Polar metabolites detected in wild-type human HEK293 cells

Human embryonic kidney HEK293 cells were grown for 18 hours in low-glucose DMEM supplemented with 13C-labelled glucose. Their polar metabolites were then extracted with cold methanol and measured by hydrophilic-interaction liquid chromatography–mass spectrometry in negative ion mode. These wild-type cells served as the reference for cells lacking either of the two cytosolic Hsp90 chaperone isoforms, Hsp90α or Hsp90β.

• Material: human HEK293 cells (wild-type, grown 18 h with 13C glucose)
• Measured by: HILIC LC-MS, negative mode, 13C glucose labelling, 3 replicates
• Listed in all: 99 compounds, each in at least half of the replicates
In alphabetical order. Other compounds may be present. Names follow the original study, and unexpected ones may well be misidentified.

2-Oxoglutaric acid; 3-Phosphoglyceric acid; 6-Phosphogluconic acid; Acetylcarnitine; Acetylcholine; Adenine; ADP; ADP-glucose; Alanine; AMP; Argininosuccinic acid; Asparagine; Aspartic acid; ATP; cAMP; CAR 4:0; CAR 6:0; Carbamoylaspartic acid; CDP; CDP-choline; cis-Aconitic acid; Citric acid; CMP.
Coenzyme A; CTP; Cystathionine; Cytosine; D-2-Hydroxyglutaric acid; dCDP; dCTP; Deoxycytidine; Dihydroorotic acid; dTTP; FAD; Fructose; Fructose 1,6-bisphosphate; Fructose 6-phosphate; Fumaric acid; Galactonic acid; GDP; Gluconic acid; Glucose; Glucose 6-phosphate; Glutamic acid; Glutamine; Glutathione.
Glutathione disulfide; Glyceraldehyde 3-phosphate; Glyceric acid; Glycerol 3-phosphate; Glycerophosphocholine; Glycine; GMP; GTP; Hypoxanthine; IMP; Inosine; Lactic acid; Malic acid; Methionine; myo-Inositol; N-Acetylalanine; N-Acetylaspartic acid; N-Acetylaspartylglutamic acid; N-Acetylcysteine; N-Acetylglucosamine 1-phosphate; N-Acetylglutamic acid; N-Acetylglutamine; N-Acetylmethionine.
NAD+; NADP+; Ornithine; Orotic acid; Phosphoenolpyruvic acid; Phosphoserine; Proline; Pyroglutamic acid; Pyruvic acid; Ribose 5-phosphate; Ribulose 5-phosphate; S-Adenosylhomocysteine; S-Adenosylmethionine; Sedoheptulose 1,7-bisphosphate; Sedoheptulose 7-phosphate; Serine; Succinic acid; Thymine; TMP; UDP; UDP-glucose; UDP-glucuronic acid; UDP-N-acetylglucosamine.
UMP; Uracil; Ureidopropionic acid; Uric acid; Uridine; UTP; Xanthine.

The detected metabolites cover central carbon metabolism: glycolytic intermediates from glucose 6-phosphate to pyruvate and lactate, pentose phosphate pathway intermediates such as 6-phosphogluconate, ribose 5-phosphate and sedoheptulose 7-phosphate, and TCA cycle acids from citrate to malate. Also present are nucleotides and their precursors, redox cofactors (NAD+, NADP+, FAD, glutathione and its disulfide), and nucleotide sugars used in glycosylation. Because the cells were fed labelled glucose, the signals may depend on how the labelled and unlabelled forms of each metabolite were counted.